Title: Alpha-synuclein (SNCA), Bos taurus

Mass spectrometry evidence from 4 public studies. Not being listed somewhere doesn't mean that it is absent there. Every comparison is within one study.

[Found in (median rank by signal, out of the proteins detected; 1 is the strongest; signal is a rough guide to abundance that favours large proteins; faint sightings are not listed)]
cerebral cortex [#270 of 1200 (1 study)]
vitreous humor [#510 of 1200 (1 study)]
arcuate nucleus [#1800 of 4300 (1 study)]
anterior pituitary [#2200 of 3800 (1 study)]